BHLH domain-containing protein (PLEOSDRAFT_1063138), Pleurotus ostreatus [A0A067NW32]

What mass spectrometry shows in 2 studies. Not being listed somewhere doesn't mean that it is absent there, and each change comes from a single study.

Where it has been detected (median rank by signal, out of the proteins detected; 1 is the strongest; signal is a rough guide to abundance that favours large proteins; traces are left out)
- cultured cells | #2300 of 3500 (2 studies, 2000 to 2600)

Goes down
- xylose only vs glucose only as carbon source [Pleurotus ostreatus mycelium grown in submerged culture]: 2.1x (n=2)
- 30% glucose/70% xylose vs glucose only as carbon source [Pleurotus ostreatus mycelium grown in submerged culture]: 1.7x (n=2)